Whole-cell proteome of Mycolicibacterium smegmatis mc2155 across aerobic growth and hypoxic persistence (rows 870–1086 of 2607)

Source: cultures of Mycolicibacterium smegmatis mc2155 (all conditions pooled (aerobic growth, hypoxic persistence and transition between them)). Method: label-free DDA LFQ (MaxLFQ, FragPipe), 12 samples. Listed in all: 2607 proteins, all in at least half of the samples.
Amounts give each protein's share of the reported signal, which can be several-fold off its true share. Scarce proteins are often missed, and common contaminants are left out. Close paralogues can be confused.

| Gene name | Accession | Description | Abundance (ppm) |
| --- | --- | --- | --- |
| MSMEG_1822 | A0QTF5 | Biotin--[biotin carboxyl-carrier protein] ligase | 220 |
| MSMEG_5440 | A0R3E1 | Deoxyribonuclease | 220 |
| deoC | A0QQY7 | Deoxyribose-phosphate aldolase | 220 |
| MSMEG_0491 | A0QPR6 | Transcriptional regulator, LacI family protein | 220 |
| MSMEG_4243 | A0R032 | Non-specific serine/threonine protein kinase | 220 |
| MSMEG_0688 | A0QQA8 | Aspartate aminotransferase | 220 |
| dnaX | A0R5R6 | DNA polymerase III subunit gamma/tau | 220 |
| MSMEG_1873 | A0QTK1 | dTMP kinase | 220 |
| MSMEG_5513 | A0R3L2 | Non-specific serine/threonine protein kinase | 220 |
| MSMEG_3215 | A0QX91 | ABC-type molybdenum transport system, ATPase component/photorepair protein PhrA | 220 |
| MSMEG_0645 | A0QQ67 | Putative beta-1,3-glucanase | 220 |
| MSMEG_0053 | A0QNI4 | CbiA domain-containing protein | 220 |
| coaD | A0QV16 | Phosphopantetheine adenylyltransferase | 220 |
| MSMEG_6518 | A0R6E3 | Uncharacterized protein MSMEG_6518/MSMEI_6344 | 220 |
| glmS | O68956 | Glutamine--fructose-6-phosphate aminotransferase [isomerizing] | 220 |
| MSMEG_5430 | A0R3D1 | Retinol dehydrogenase 13 | 220 |
| cysH | A0R0W2 | Adenosine 5'-phosphosulfate reductase | 220 |
| MSMEG_1742 | A0QT76 | Oxidoreductase | 220 |
| whiA | A0QWV9 | Probable cell division protein WhiA | 220 |
| proA | A0R115 | Gamma-glutamyl phosphate reductase | 220 |
| MSMEG_3980 | A0QZC9 | Transcriptional regulator, GntR family protein | 220 |
| treZ | A0QX61 | Malto-oligosyltrehalose trehalohydrolase | 220 |
| MSMEG_3148 | A0QX25 | DUF58 domain-containing protein | 220 |
| rpe | A0QWU4 | Ribulose-phosphate 3-epimerase | 220 |
| cpfC | A0QX29 | Coproporphyrin III ferrochelatase | 210 |
| MSMEG_2249 | A0QUL2 | Bac_luciferase domain-containing protein | 210 |
| MSMEG_6352 | A0R5X9 | DUF4334 domain-containing protein | 210 |
| MSMEG_4282 | A0R071 | Oxidoreductase | 210 |
| MSMEG_2174 | A0QUE0 | DNA helicase | 210 |
| MSMEG_1963 | A0QTU1 | Putative transcriptional regulatory protein | 210 |
| def | A0QQP8 | Peptide deformylase | 210 |
| MSMEG_3140 | A0QX17 | ABC transporter ATP-binding protein, possibly in EF-3 subfamily protein | 210 |
| purH | A0R3L4 | Bifunctional purine biosynthesis protein PurH | 210 |
| secY | A0QSH7 | Protein translocase subunit SecY | 210 |
| MSMEG_0225 | A0QP02 | MmpL4 protein | 210 |
| MSMEG_0862 | A0QQS7 | Molybdopterin molybdenumtransferase | 210 |
| MSMEG_3229 | A0QXA5 | DUF4190 domain-containing protein | 210 |
| menG | A0QRH1 | Demethylmenaquinone methyltransferase | 210 |
| MSMEG_3175 | A0QX52 | Pseudouridine synthase | 210 |
| tyrS | A0QYR4 | Tyrosine--tRNA ligase | 210 |
| MSMEG_3829 | A0QYY3 | Esterase | 210 |
| MSMEG_5834 | A0R4H3 | Metallo-beta-lactamase superfamily protein | 210 |
| MSMEG_2620 | A0QVL9 | Glyoxalase_6 domain-containing protein | 210 |
| MSMEG_2443 | A0QV45 | DUF2469 family protein | 210 |
| MSMEG_2746 | A0QVZ0 | Conserved hypothetical alanine and leucine rich protein | 210 |
| recR | A0R5R0 | Recombination protein RecR | 210 |
| MSMEG_3908 | A0QZ60 | Thioesterase | 210 |
| MSMEG_4559 | A0R0Z2 | ABC transporter, membrane spanning protein | 210 |
| MSMEG_2117 | A0QU87 | Beta-glucoside-specific EII permease | 210 |
| MSMEG_6938 | A0R7J3 | ParB-like partition proteins | 210 |
| thyA | A0QVR9 | Thymidylate synthase | 210 |
| MSMEG_2771 | A0QW14 | Trk system potassium uptake protein TrkA | 210 |
| MSMEG_1736 | A0QT70 | Glycerol-3-phosphate dehydrogenase | 210 |
| carA | A0QWS4 | Carbamoyl-phosphate synthase small chain | 210 |
| MSMEG_1038 | A0QR98 | GTP cyclohydrolase II | 210 |
| pknG | A0QQK3 | Serine/threonine-protein kinase PknG | 210 |
| ku | A0R3S7 | Non-homologous end joining protein Ku | 200 |
| topoM | A0QPN1 | Topoisomerase subunit TopoM | 200 |
| MSMEG_6106 | A0R589 | Epoxide hydrolase | 200 |
| ino1 | A0R7G6 | Inositol-3-phosphate synthase | 200 |
| sdhC | A0QT10 | Succinate dehydrogenase, cytochrome b556 subunit | 200 |
| MSMEG_3449 | A0QXW5 | DNA-binding protein | 200 |
| MSMEG_4261 | A0R050 | Cytochrome bc1 complex cytochrome c subunit | 200 |
| MSMEG_1642 | A0QSY1 | ABC transporter, ATP-binding protein | 200 |
| MSMEG_5677 | A0R422 | MDMPI_N domain-containing protein | 200 |
| MSMEG_6815 | A0R782 | Secreted protein | 200 |
| infA | A0QSL3 | Translation initiation factor IF-1 | 200 |
| MSMEG_2394 | A0QUZ6 | Putative cystathionine gamma-synthase | 200 |
| MSMEG_6511 | A0R6D6 | Acyl-CoA dehydrogenase domain protein | 200 |
| MSMEG_3580 | A0QY95 | Antigen 85-C | 200 |
| MSMEG_5055 | A0R2B7 | NAD-dependent malic enzyme | 200 |
| dapA | A0QVT1 | 4-hydroxy-tetrahydrodipicolinate synthase | 200 |
| MSMEG_6409 | A0R634 | Acyltransferase family protein | 200 |
| MSMEG_1735 | A0QT69 | Dihydrolipoamide dehydrogenase | 200 |
| MSMEG_0530 | A0QPV3 | Short chain dehydrogenase | 200 |
| MSMEG_3430 | A0QXU6 | SAM-dependent methyltransferase | 200 |
| MSMEG_5614 | A0R3W1 | 3-keto-5-aminohexanoate cleavage protein | 200 |
| nagA | A0QU89 | N-acetylglucosamine-6-phosphate deacetylase | 200 |
| MSMEG_6926 | A0R7I2 | tRNA adenylyltransferase | 200 |
| MSMEG_6137 | A0R5C0 | Non-ribosomal peptide synthetase | 200 |
| MSMEG_6425 | A0R650 | Rhodanese-like domain protein | 200 |
| MSMEG_4305 | A0R094 | Phosphoglycerate mutase | 200 |
| MSMEG_3884 | A0QZ37 | DUF4333 domain-containing protein | 200 |
| MSMEG_4826 | A0R1P4 | Putative acyl-CoA dehydrogenase | 200 |
| MSMEG_2269 | A0QUN3 | NHL repeat protein | 200 |
| MSMEG_0092 | A0QNM0 | Probable transcriptional regulatory protein | 200 |
| kshB | A0R525 | 3-ketosteroid-9-alpha-monooxygenase, ferredoxin reductase component | 200 |
| MSMEG_0915 | A0QQY0 | Polyphosphate kinase 2 superfamily protein | 200 |
| MSMEG_3883 | A0QZ36 | 5'-3' exonuclease | 200 |
| MSMEG_1803 | A0QTD7 | RsbW protein | 200 |
| MSMEG_6280 | A0R5R1 | Nucleoid-associated protein MSMEG_6280 | 190 |
| oppD | A0R260 | ABC transporter, ATP-binding protein OppD | 190 |
| MSMEG_0970 | A0QR34 | Phosphoglycerate mutase family protein | 190 |
| senX3 | A0QR01 | Sensor-like histidine kinase SenX3 | 190 |
| MSMEG_5866 | A0R4K5 | Alcohol dehydrogenase | 190 |
| aroC | A0QWQ9 | Chorismate synthase | 190 |
| hpt | A0R593 | Hypoxanthine phosphoribosyltransferase | 190 |
| MSMEG_2936 | A0QWG7 | Hydrolase, nudix family protein | 190 |
| pknB | A0QNG1 | Serine/threonine-protein kinase PknB | 190 |
| cinA | A0QY28 | CinA-like protein | 190 |
| MSMEG_0166 | A0QNU4 | GntR-family protein transcriptional regulator | 190 |
| MSMEG_0775 | A0QQJ3 | Metallo-beta-lactamase superfamily protein | 190 |
| rnj | A0QVT2 | Ribonuclease J | 190 |
| MSMEG_1805 | A0QTE0 | GNAT family N-acetyltransferase | 190 |
| MSMEG_6330 | A0R5V8 | Prephenate dehydrogenase | 190 |
| MSMEG_2409 | A0QV11 | Alpha/beta hydrolase fold family protein | 190 |
| MSMEG_5156 | A0R2L4 | Base excision DNA repair protein, HhH-GPD family protein | 190 |
| MSMEG_3657 | A0QYH2 | Succinate dehydrogenase | 190 |
| MSMEG_4303 | A0R092 | Methyltransferase | 190 |
| MSMEG_5258 | A0R2W6 | Steroid delta-isomerase | 190 |
| MSMEG_5005 | A0R269 | LprC protein | 190 |
| upp | A0QT32 | Uracil phosphoribosyltransferase | 190 |
| bpa | A0R5Z0 | Bacterial proteasome activator | 190 |
| MSMEG_6597 | A0R6M1 | Hydrolase of the alpha/beta superfamily protein | 190 |
| MSMEG_1655 | A0QSZ4 | Hydrolase, alpha/beta fold family protein, putative | 190 |
| MSMEG_2122 | A0QU92 | Dihydroxyacetone kinase, L subunit | 190 |
| MSMEG_3225 | A0QXA1 | Ferredoxin-dependent glutamate synthase 1 | 190 |
| MSMEG_0114 | A0QNP2 | Extracellular solute-binding protein, family protein 3 | 190 |
| MSMEG_4633 | A0R158 | Peptidase S9, prolyl oligopeptidase | 190 |
| MSMEG_1305 | A0QS07 | TetR family protein regulatory protein | 190 |
| MSMEG_6190 | A0R5H2 | Metallo-beta-lactamase family protein | 190 |
| MSMEG_6519 | A0R6E4 | Pyridoxamine 5'-phosphate oxidase family protein | 190 |
| MSMEG_1205 | A0QRQ9 | Cyclopropane-fatty-acyl-phospholipid synthase 1 | 190 |
| MSMEG_5244 | A0R2V2 | Two component transcriptional regulatory protein devr | 190 |
| argJ | A0QYT1 | Arginine biosynthesis bifunctional protein ArgJ | 190 |
| eccA1 | A0QNI9 | ESX-1 secretion system protein EccA1 | 190 |
| MSMEG_5198 | A0R2Q6 | Carnitinyl-CoA dehydratase | 180 |
| MSMEG_2942 | A0QWH3 | Glyoxalase/bleomycin resistance protein/dioxygenase superfamily protein | 180 |
| MSMEG_6098 | A0R581 | Chalcone/stilbene synthase family protein | 180 |
| gcvH | A0QYG3 | Glycine cleavage system H protein | 180 |
| MSMEG_6185 | A0R5G7 | NTP pyrophosphohydrolase | 180 |
| MSMEG_5291 | A0R2Z9 | Acyl-CoA synthase | 180 |
| MSMEG_5903 | A0R4P1 | Oxidoreductase, short chain dehydrogenase/reductase family protein | 180 |
| MSMEG_3558 | A0QY73 | Carboxymethylenebutenolidase | 180 |
| rimP | A0QVM3 | Ribosome maturation factor RimP | 180 |
| MSMEG_1567 | A0QSQ8 | Alpha/beta hydrolase | 180 |
| wrbA | A0QUX9 | NAD(P)H:quinone oxidoreductase, type IV | 180 |
| MSMEG_4273 | A0R062 | Integral membrane protein | 180 |
| MSMEG_2764 | A0QW07 | Probable conserved alanine rich transmembrane protein | 180 |
| cobN | A0QZ17 | Cobaltochelatase, CobN subunit | 180 |
| pyrB | A0QWS1 | Aspartate carbamoyltransferase catalytic subunit | 180 |
| MSMEG_0484 | A0QPQ9 | Formamidase | 180 |
| trmD | A0QV40 | tRNA (guanine-N(1)-)-methyltransferase | 180 |
| coaBC | A0QWT2 | Coenzyme A biosynthesis bifunctional protein CoaBC | 180 |
| MSMEG_0211 | A0QNY8 | ABC transporter, ATP-binding protein | 180 |
| MSMEG_3959 | A0QZB0 | Transcriptional regulator | 180 |
| MSMEG_6283 | A0R5R4 | FAD binding domain protein | 180 |
| MSMEG_5885 | A0R4M3 | Short chain dehydrogenase | 180 |
| MSMEG_0219 | A0QNZ6 | RNA polymerase sigma factor | 180 |
| MSMEG_5126 | A0R2I4 | FO synthase | 180 |
| MSMEG_0067 | A0QNJ7 | CbiA domain-containing protein | 180 |
| MSMEG_3948 | A0QZ98 | Diacylglycerol O-acyltransferase | 180 |
| MSMEG_6073 | A0R557 | Uncharacterized tRNA/rRNA methyltransferase MSMEG_6073/MSMEI_5913 | 180 |
| MSMEG_4476 | A0R0R1 | DUF302 domain-containing protein | 180 |
| MSMEG_4698 | A0R1C1 | Thioesterase | 180 |
| MSMEG_6001 | A0R4Y9 | Enoyl-CoA hydratase | 170 |
| MSMEG_1430 | A0QSC4 | Transcriptional regulator, TetR family protein | 170 |
| lysX | A0QYV1 | Lysylphosphatidylglycerol biosynthesis bifunctional protein LysX | 170 |
| hisB | A0QX83 | Imidazoleglycerol-phosphate dehydratase | 170 |
| mltG | A0QWQ6 | Endolytic murein transglycosylase | 170 |
| otsB | A0R529 | Trehalose 6-phosphate phosphatase | 170 |
| MSMEG_5706 | A0R451 | DNA helicase | 170 |
| MSMEG_1073 | A0QRD2 | Oxidoreductase, short-chain dehydrogenase/reductase family protein | 170 |
| MSMEG_2163 | A0QUC9 | Aldehyde dehydrogenase | 170 |
| MSMEG_0938 | A0QR03 | DUF3109 family protein | 170 |
| MSMEG_6399 | A0R624 | Antigen 85-C | 170 |
| MSMEG_5277 | A0R2Y5 | Probable enoyl-CoA hydratase | 170 |
| nnrD | A0QSR4 | Bifunctional NAD(P)H-hydrate repair enzyme | 170 |
| MSMEG_1013 | A0QR76 | ATP-binding protein | 170 |
| MSMEG_6424 | A0R649 | Probable conserved transmembrane protein | 170 |
| egtE | A0R5M7 | Probable hercynylcysteine sulfoxide lyase | 170 |
| MSMEG_1254 | A0QRV7 | DEAD/DEAH box helicase | 170 |
| MSMEG_2417 | A0QV19 | DUF177 domain-containing protein | 170 |
| rsfS | A0R111 | Ribosomal silencing factor RsfS | 170 |
| MSMEG_0029 | A0QNG0 | Anthranilate synthase component 2 | 170 |
| sigH | A0QTP2 | ECF RNA polymerase sigma factor SigH | 170 |
| ddl | A0QUZ7 | D-alanine--D-alanine ligase | 170 |
| MSMEG_1210 | A0QRR4 | HTH OST-type domain-containing protein | 170 |
| MSMEG_1419 | A0QSB4 | Mitomycin antibiotics/polyketide fumonisin biosynthesis protein | 170 |
| MSMEG_5816 | A0R4F6 | DoxX family protein | 170 |
| MSMEG_3500 | A0QY16 | Peroxide stress protein YaaA | 170 |
| MSMEG_1011 | A0QR74 | Short chain dehydrogenase | 170 |
| MSMEG_6307 | A0R5T7 | Glutamine-binding periplasmic protein/glutamine transport system permease protein | 170 |
| MSMEG_3155 | A0QX32 | Band 7 protein | 170 |
| MSMEG_5236 | A0R2U5 | Dienelactone hydrolase family protein | 170 |
| MSMEG_2426 | A0QV28 | Nitrogen regulatory protein P-II | 170 |
| era | A0R0S7 | GTPase Era | 170 |
| MSMEG_1010 | A0QR73 | Transcriptional regulator, TetR family protein | 170 |
| ribF | A0QVQ2 | Riboflavin biosynthesis protein | 170 |
| MSMEG_0441 | A0QPL6 | Maleylpyruvate isomerase family mycothiol-dependent enzyme | 170 |
| glpX | A0R2U7 | Fructose-1,6-bisphosphatase | 170 |
| MSMEG_3933 | A0QZ85 | Diacylglycerol O-acyltransferase | 170 |
| MSMEG_6686 | A0R6V6 | Glutaryl-CoA dehydrogenase | 170 |
| MSMEG_0048 | A0QNH8 | Pyridoxamine 5'-phosphate oxidase family protein | 170 |
| MSMEG_5511 | A0R3L0 | von Willebrand factor, type A | 170 |
| MSMEG_0445 | A0QPM0 | Amidohydrolase family protein | 170 |
| MSMEG_5923 | A0R4R1 | Acetyl-CoA acetyltransferase | 160 |
| mmpL4b | A0QPF7 | Mmpl4b | 160 |
| MSMEG_3655 | A0QYH0 | ABC transporter, permease/ATP-binding protein | 160 |
| mshD | A4ZHT6 | Mycothiol acetyltransferase | 160 |
| MSMEG_6037 | A0R523 | 2-hydroxy-6-ketonona-2,4-dienedioic acid hydrolase | 160 |
| MSMEG_3822 | A0QYX6 | Regulatory protein GntR, HTH | 160 |
| MSMEG_1296 | A0QRZ8 | Uricase | 160 |
| MSMEG_6265 | A0R5P6 | Transcriptional regulator | 160 |
| psd | A0QQS6 | Phosphatidylserine decarboxylase proenzyme | 160 |
| MSMEG_1662 | A0QT01 | Taurine-pyruvate aminotransferase | 160 |
| MSMEG_5442 | A0R3E3 | Glutamate dehydrogenase | 160 |
| MSMEG_2975 | A0QWK6 | Metallo-beta-lactamase family protein | 160 |
| MSMEG_2446 | A0QV48 | DUF2237 domain-containing protein | 160 |
| MSMEG_1260 | A0QRW3 | STAS domain-containing protein | 160 |
| MSMEG_4307 | A0R096 | GTP cyclohydrolase 1 type 2 homolog | 160 |
| glgC | A0R2E1 | Glucose-1-phosphate adenylyltransferase | 160 |
| glgE | Q9RP48 | Alpha-1,4-glucan:maltose-1-phosphate maltosyltransferase | 160 |
| saeA | A0QNH4 | Putative ESX-1 scaffolding and assembly protein SaeA | 150 |
| alc | A0R472 | Probable allantoicase | 150 |
| MSMEG_1514 | A0QSK8 | Bac_luciferase domain-containing protein | 150 |
| dps | A0R692 | DNA protection during starvation protein | 150 |